Cerebrospinal fluid proteome of people without a brain malignancy [1-282 of 565]

Cerebrospinal fluid was collected from people without a brain malignancy, who served as the comparison group for patients with glioblastoma, CNS lymphoma, brain metastasis or meningeal disease. Whole fluid was digested without depleting abundant proteins and analysed by label-free mass spectrometry. Most cerebrospinal fluid protein comes from plasma across the blood–CSF barrier, with additions from the choroid plexus and brain tissue.

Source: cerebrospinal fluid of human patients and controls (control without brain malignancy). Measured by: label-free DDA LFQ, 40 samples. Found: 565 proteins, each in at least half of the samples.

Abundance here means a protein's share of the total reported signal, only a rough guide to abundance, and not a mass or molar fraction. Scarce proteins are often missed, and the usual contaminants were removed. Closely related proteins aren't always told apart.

rank,gene name,protein name,amount (ppm),seen in
1,ALB,Albumin,400000,40/40
2,TF,Serotransferrin,63000,40/40
3,APOA1,Apolipoprotein A-I,29000,40/40
4,SERPINA1,Alpha-1-antitrypsin,28000,40/40
5,C3,Complement C3,26000,40/40
6,IGHG1,Immunoglobulin gamma-1 heavy chain,25000,40/40
7,TTR,Transthyretin,24000,40/40
8,C4B,Complement C4-B,18000,40/40
9,CLU,Clusterin,17000,40/40
10,PTGDS,Prostaglandin-H2 D-isomerase,17000,40/40
11,APOE,Apolipoprotein E,16000,40/40
12,HPX,Hemopexin,13000,40/40
13,A2M,Alpha-2-macroglobulin,12000,40/40
14,SERPINF1,Pigment epithelium-derived factor,10000,40/40
15,IGHG2,Immunoglobulin heavy constant gamma 2,9100,40/40
16,CP,Ceruloplasmin,8700,40/40
17,DKK3,Dickkopf-related protein 3,8100,40/40
18,GSN,Gelsolin,7500,40/40
19,HP,Haptoglobin,7400,40/40
20,GC,Vitamin D-binding protein,6800,40/40
21,CST3,Cystatin-C,6100,40/40
22,SERPINA3,Alpha-1-antichymotrypsin,6100,40/40
23,AGT,Angiotensinogen,5900,40/40
24,ORM1,Alpha-1-acid glycoprotein 1,5900,40/40
25,FN1,Fibronectin,5500,40/40
26,SERPINC1,Antithrombin-III,4900,40/40
27,GM2A,Ganglioside GM2 activator,4600,38/40
28,CFH,Complement factor H,4300,40/40
29,CFB,Complement factor B,4200,40/40
30,ENPP2,Autotaxin,4200,40/40
31,P0DOX7,Immunoglobulin kappa light chain,4100,40/40
32,CNDP1,Beta-Ala-His dipeptidase,3800,40/40
33,IGHA1,Immunoglobulin heavy constant alpha 1,3800,40/40
34,APP,Amyloid-beta precursor protein,3600,40/40
35,IGLC3,Immunoglobulin lambda constant 3,3500,40/40
36,B4GAT1,"Beta-1,4-glucuronyltransferase 1",3300,40/40
37,SERPING1,Plasma protease C1 inhibitor,3300,40/40
38,CNTN1,Contactin-1,3300,40/40
39,APLP1,Amyloid beta precursor like protein 1,3200,40/40
40,IGKC,Immunoglobulin kappa constant,3000,40/40
41,APOH,Beta-2-glycoprotein 1,3000,40/40
42,SPARCL1,SPARC-like protein 1,3000,40/40
43,ORM2,Alpha-1-acid glycoprotein 2,2800,40/40
44,CLSTN1,Calsyntenin-1,2800,40/40
45,APOA4,Apolipoprotein A-IV,2700,40/40
46,PLG,Plasminogen,2700,40/40
47,CHL1,Neural cell adhesion molecule L1-like protein,2600,40/40
48,B2M,Beta-2-microglobulin,2600,40/40
49,A1BG,Alpha-1B-glycoprotein,2400,40/40
50,F2,Prothrombin,2300,40/40
51,CHGB,Secretogranin-1,2200,40/40
52,NCAM1,Neural cell adhesion molecule 1,2100,40/40
53,HRG,Histidine-rich glycoprotein,2100,40/40
54,VTN,Vitronectin,2000,40/40
55,LGALS3BP,Galectin-3-binding protein,2000,40/40
56,KLK6,Kallikrein-6,1900,40/40
57,NELL2,Protein kinase C-binding protein NELL2,1800,40/40
58,AZGP1,Zinc-alpha-2-glycoprotein,1800,40/40
59,C7,Complement component C7,1700,40/40
60,AHSG,Alpha-2-HS-glycoprotein,1700,40/40
61,IGLL5/IGLC1,Immunoglobulin lambda-1 light chain,1700,40/40
62,ITIH4,Inter-alpha-trypsin inhibitor heavy chain H4,1700,40/40
63,APOD,Apolipoprotein D,1600,38/40
64,IGFBP7,Insulin-like growth factor-binding protein 7,1600,40/40
65,IGHG4,Immunoglobulin heavy constant gamma 4,1600,39/40
66,EFEMP1,EGF-containing fibulin-like extracellular matrix protein 1,1500,40/40
67,NRCAM,Neuronal cell adhesion molecule,1500,40/40
68,SERPINF2,Alpha-2-antiplasmin,1500,40/40
69,PLTP,Phospholipid transfer protein,1500,40/40
70,FBLN1,Fibulin-1,1500,40/40
71,SCG3,Secretogranin-3,1500,40/40
72,CHGA,Chromogranin-A,1400,40/40
73,CD14,Monocyte differentiation antigen CD14,1400,40/40
74,AFM,Afamin,1400,40/40
75,IGHG3,Immunoglobulin heavy constant gamma 3,1400,36/40
76,KNG1,Kininogen-1,1400,40/40
77,C1R,Complement C1r subcomponent,1300,40/40
78,C1S,Complement C1s subcomponent,1200,40/40
79,CLEC3B,Tetranectin,1200,35/40
80,FCGBP,IgGFc-binding protein,1200,40/40
81,RBP4,Retinol-binding protein 4,1200,40/40
82,IGKV3-20,Immunoglobulin kappa variable 3-20,1100,40/40
83,SERPIND1,Heparin cofactor 2,1100,40/40
84,LSAMP,Limbic system-associated membrane protein,1100,40/40
85,IGKV2-28/IGKV2D-28/IGKV2-40/…,Immunoglobulin kappa variable 2-28,1100,36/40
86,NPC2,NPC intracellular cholesterol transporter 2,1000,40/40
87,THY1,Thy-1 membrane glycoprotein,980,40/40
88,FGA,Fibrinogen alpha chain,970,40/40
89,PCSK1N,ProSAAS,950,40/40
90,FGB,Fibrinogen beta chain,950,40/40
91,RNASE1,Ribonuclease pancreatic,930,35/40
92,CFI,Complement factor I,930,40/40
93,AMBP,Protein AMBP,930,40/40
94,RELN,Reelin,910,40/40
95,SOD1,Superoxide dismutase [Cu-Zn],900,40/40
96,COL6A1,Collagen alpha-1(VI) chain,890,40/40
97,ITIH2,Inter-alpha-trypsin inhibitor heavy chain H2,890,40/40
98,C4A,Complement C4-A,890,40/40
99,BCAN,Brevican core protein,870,40/40
100,FGG,Fibrinogen gamma chain,860,40/40
101,CTSD,Cathepsin D,850,40/40
102,CHI3L1,Chitinase-3-like protein 1,850,40/40
103,NTM,Neurotrimin,840,40/40
104,SERPINA6,Corticosteroid-binding globulin,840,40/40
105,PCOLCE,Procollagen C-endopeptidase enhancer 1,830,40/40
106,FAM3C,Protein FAM3C,830,40/40
107,SEMA7A,Semaphorin-7A,820,40/40
108,APOA2,Apolipoprotein A-II,820,38/40
109,OGN,Mimecan,810,40/40
110,CPE,Carboxypeptidase E,810,40/40
111,CNTN2,Contactin-2,790,40/40
112,PROS1,Vitamin K-dependent protein S,780,40/40
113,PSAP,Prosaposin,770,40/40
114,DAG1,Dystroglycan 1,750,40/40
115,NRXN3,Neurexin-3,740,40/40
116,SOD3,Extracellular superoxide dismutase [Cu-Zn],720,40/40
117,PAM,Peptidyl-glycine alpha-amidating monooxygenase,700,40/40
118,C5,Complement C5,680,40/40
119,MEGF8,Multiple epidermal growth factor-like domains protein 8,680,40/40
120,LRG1,Leucine-rich alpha-2-glycoprotein,680,40/40
121,PRNP,Major prion protein,680,40/40
122,CRTAC1,Cartilage acidic protein 1,680,40/40
123,SPARC,SPARC,660,40/40
124,PGLYRP2,N-acetylmuramoyl-L-alanine amidase,650,40/40
125,NPTX1,Neuronal pentraxin-1,650,40/40
126,VGF,Neurosecretory protein VGF,650,38/40
127,C9,Complement component C9,620,40/40
128,C2,Complement C2,600,40/40
129,CACNA2D1,Voltage-dependent calcium channel subunit alpha-2/delta-1,580,40/40
130,NCAM2,Neural cell adhesion molecule 2,550,40/40
131,PTPRZ1,Receptor-type tyrosine-protein phosphatase zeta,550,40/40
132,IGFBP6,Insulin-like growth factor-binding protein 6,530,38/40
133,SIRPA,Tyrosine-protein phosphatase non-receptor type substrate 1,530,40/40
134,PEBP1,Phosphatidylethanolamine-binding protein 1,520,40/40
135,SPP1,Osteopontin,510,37/40
136,NCAN,Neurocan core protein,510,40/40
137,IGKV3-15,Immunoglobulin kappa variable 3-15,500,25/40
138,LUM,Lumican,490,40/40
139,SERPINA4,Kallistatin,490,40/40
140,SEZ6,Seizure protein 6 homolog,480,40/40
141,CALR,Calreticulin,480,40/40
142,HSPG2,Basement membrane-specific heparan sulfate proteoglycan core protein,470,40/40
143,BTD,Biotinidase,460,40/40
144,IGFBP2,Insulin-like growth factor-binding protein 2,460,38/40
145,TIMP1,Metalloproteinase inhibitor 1,440,36/40
146,SEZ6L,Seizure 6-like protein,430,40/40
147,CDH2,Cadherin-2,420,40/40
148,SERPINI1,Neuroserpin,420,40/40
149,F12,Coagulation factor XII,420,40/40
150,F5,Coagulation factor V,410,40/40
151,PKM,Pyruvate kinase PKM,390,40/40
152,NPTXR,Neuronal pentraxin receptor,390,40/40
153,CADM3,Cell adhesion molecule 3,390,40/40
154,ECM1,Extracellular matrix protein 1,390,40/40
155,NFASC,Neurofascin,380,40/40
156,IGHM,Immunoglobulin heavy constant mu,380,40/40
157,NEO1,Neogenin,370,40/40
158,APLP2,Amyloid beta precursor like protein 2,370,40/40
159,NRXN1,Neurexin-1,370,40/40
160,C8B,Complement component C8 beta chain,360,40/40
161,C8G,Complement component C8 gamma chain,360,40/40
162,CD44,CD44 antigen,360,40/40
163,SERPINA7,Thyroxine-binding globulin,350,40/40
164,CADM4,Cell adhesion molecule 4,350,40/40
165,IGF2,Insulin-like growth factor 2,350,36/40
166,CD59,CD59 glycoprotein,350,33/40
167,LDHB,L-lactate dehydrogenase B chain,350,40/40
168,NRXN2,Neurexin-2,340,40/40
169,OMG,Oligodendrocyte-myelin glycoprotein,340,40/40
170,SCG2,Secretogranin-2,330,39/40
171,COL18A1,Collagen alpha-1(XVIII) chain,330,40/40
172,MCAM,Cell surface glycoprotein MUC18,320,40/40
173,MMP2,72 kDa type IV collagenase,320,40/40
174,GPX3,Glutathione peroxidase 3,310,40/40
175,EPHA4,Ephrin type-A receptor 4,310,40/40
176,CDH13,Cadherin-13,310,40/40
177,TGFBI,Transforming growth factor-beta-induced protein ig-h3,300,40/40
178,KIF5B,Kinesin-1 heavy chain,300,30/40
179,ALCAM,CD166 antigen,290,40/40
180,CD99L2,CD99 antigen-like protein 2,290,37/40
181,NBL1,Neuroblastoma suppressor of tumorigenicity 1,290,32/40
182,ITIH1,Inter-alpha-trypsin inhibitor heavy chain H1,280,40/40
183,LCAT,Phosphatidylcholine-sterol acyltransferase,280,40/40
184,ACTG1,"Actin, cytoplasmic 2",280,40/40
185,IGSF8,Immunoglobulin superfamily member 8,270,40/40
186,PLXDC2,Plexin domain-containing protein 2,270,40/40
187,FAT2,Protocadherin Fat 2,270,39/40
188,NEGR1,Neuronal growth regulator 1,270,39/40
189,ATP6AP1,V-type proton ATPase subunit S1,270,39/40
190,IGLC7,Immunoglobulin lambda constant 7,270,40/40
191,GOT1,"Aspartate aminotransferase, cytoplasmic",260,40/40
192,IGLV3-21,Immunoglobulin lambda variable 3-21,260,37/40
193,APOC1,Apolipoprotein C-I,260,40/40
194,C8A,Complement component C8 alpha chain,260,40/40
195,SAA4,Serum amyloid A-4 protein,260,38/40
196,SEZ6L2,Seizure 6-like protein 2,250,40/40
197,KLKB1,Plasma kallikrein,250,40/40
198,PI16,Peptidase inhibitor 16,240,40/40
199,NUCB1,Nucleobindin-1,240,37/40
200,HBB,Hemoglobin subunit beta,240,32/40
201,LMAN2,Vesicular integral-membrane protein VIP36,240,40/40
202,ATRN,Attractin,230,40/40
203,MAN2A2,Alpha-mannosidase 2x,230,40/40
204,ISLR,Immunoglobulin superfamily containing leucine-rich repeat protein,230,40/40
205,CADM1,Cell adhesion molecule 1,230,39/40
206,C6,Complement component C6,230,40/40
207,CSF1R,Macrophage colony-stimulating factor 1 receptor,230,40/40
208,ALDOA,Fructose-bisphosphate aldolase A,230,40/40
209,IL6ST,Interleukin-6 receptor subunit beta,220,40/40
210,COL1A1,Collagen alpha-1(I) chain,210,40/40
211,P0DOX2,Immunoglobulin alpha-2 heavy chain,210,39/40
212,PON1,Serum paraoxonase/arylesterase 1,210,40/40
213,C1QA,Complement C1q subcomponent subunit A,200,38/40
214,TPP1,Tripeptidyl-peptidase 1,200,40/40
215,TNXB,Tenascin-X,190,40/40
216,ALDOC,Fructose-bisphosphate aldolase C,190,40/40
217,LRRC4B,Leucine-rich repeat-containing protein 4B,190,40/40
218,TPI1,Triosephosphate isomerase,190,40/40
219,SERPINA5,Plasma serine protease inhibitor,190,40/40
220,L1CAM,Neural cell adhesion molecule L1,190,40/40
221,SCG5,Neuroendocrine protein 7B2,190,35/40
222,VASN,Vasorin,180,38/40
223,IGHV3-15,Immunoglobulin heavy variable 3-15,180,34/40
224,SORL1,Sortilin-related receptor,180,38/40
225,COL1A2,Collagen alpha-2(I) chain,180,40/40
226,C1QB,Complement C1q subcomponent subunit B,180,36/40
227,C1QC,Complement C1q subcomponent subunit C,180,34/40
228,CNTNAP4,Contactin-associated protein-like 4,180,40/40
229,COL3A1,Collagen alpha-1(III) chain,180,39/40
230,TMEM132A,Transmembrane protein 132A,170,40/40
231,CD163,Scavenger receptor cysteine-rich type 1 protein M130,170,38/40
232,QSOX1,Sulfhydryl oxidase 1,170,40/40
233,IGFALS,Insulin-like growth factor-binding protein complex acid labile subunit,160,40/40
234,PTPRG,Receptor-type tyrosine-protein phosphatase gamma,160,40/40
235,IGKV2-29,Immunoglobulin kappa variable 2-29,160,37/40
236,POMGNT1,"Protein O-linked-mannose beta-1,2-N-acetylglucosaminyltransferase 1",160,40/40
237,UBA52/RPS27A/UBB/…,Ubiquitin-ribosomal protein eL40 fusion protein,160,36/40
238,ENDOD1,Endonuclease domain-containing 1 protein,150,40/40
239,WFIKKN2,"WAP, Kazal, immunoglobulin, Kunitz and NTR domain-containing protein 2",150,40/40
240,ITIH5,Inter-alpha-trypsin inhibitor heavy chain H5,150,40/40
241,IGLV3-10,Immunoglobulin lambda variable 3-10,150,32/40
242,FBLN5,Fibulin-5,150,40/40
243,CFD,Complement factor D,150,40/40
244,LY6H,Lymphocyte antigen 6H,150,33/40
245,C16orf89,UPF0764 protein C16orf89,150,40/40
246,PEBP4,Phosphatidylethanolamine-binding protein 4,150,40/40
247,PTPRS,Receptor-type tyrosine-protein phosphatase S,150,39/40
248,HBA1,Hemoglobin subunit alpha,150,32/40
249,CPB2,Carboxypeptidase B2,150,40/40
250,CPQ,Carboxypeptidase Q,140,40/40
251,IGKV4-1,Immunoglobulin kappa variable 4-1,140,23/40
252,LYNX1,Ly-6/neurotoxin-like protein 1,140,22/40
253,COL6A3,Collagen alpha-3(VI) chain,140,40/40
254,PTPRF,Receptor-type tyrosine-protein phosphatase F,130,38/40
255,TIMP2,Metalloproteinase inhibitor 2,130,35/40
256,HSPA5,Endoplasmic reticulum chaperone BiP,130,40/40
257,NID1,Nidogen-1,130,40/40
258,LRP1,Prolow-density lipoprotein receptor-related protein 1,130,40/40
259,AGRN,Agrin,130,40/40
260,EXTL2,Exostosin-like 2,130,40/40
261,FGFR1,Fibroblast growth factor receptor 1,130,40/40
262,CUTA,Protein CutA,130,36/40
263,RNASE4,Ribonuclease 4,120,40/40
264,BPNT2,"Golgi-resident adenosine 3',5'-bisphosphate 3'-phosphatase",120,40/40
265,FSTL4,Follistatin-related protein 4,120,39/40
266,ADAM22,Disintegrin and metalloproteinase domain-containing protein 22,120,39/40
267,PIK3IP1,Phosphoinositide-3-kinase-interacting protein 1,120,32/40
268,OPCML,Opioid-binding protein/cell adhesion molecule,120,36/40
269,MAN1A1,"Mannosyl-oligosaccharide 1,2-alpha-mannosidase IA",120,40/40
270,RARRES2,Retinoic acid receptor responder protein 2,120,37/40
271,CCN3,CCN family member 3,120,35/40
272,HABP2,Factor VII-activating protease,120,38/40
273,CD55,Complement decay-accelerating factor,120,35/40
274,PTPRD,Receptor-type tyrosine-protein phosphatase delta,110,40/40
275,FSTL1,Follistatin-related protein 1,110,36/40
276,LAMP2,Lysosome-associated membrane glycoprotein 2,110,39/40
277,VCAN,Versican core protein,110,40/40
278,APOM,Apolipoprotein M,110,39/40
279,SUSD5,Sushi domain-containing protein 5,110,39/40
280,IGLV3-25,Immunoglobulin lambda variable 3-25,110,39/40
281,GRIA4,Glutamate receptor 4,110,40/40
282,IGHV5-51,Immunoglobulin heavy variable 5-51,110,30/40

Plasma-derived proteins lead the list, with albumin, transferrin, apolipoprotein A-I, alpha-1-antitrypsin, complement C3 and immunoglobulins at the top. Proteins made locally in the central nervous system also rank high, including prostaglandin-H2 D-isomerase, transthyretin from the choroid plexus, cystatin-C and neural adhesion proteins such as contactin-1 and CHL1.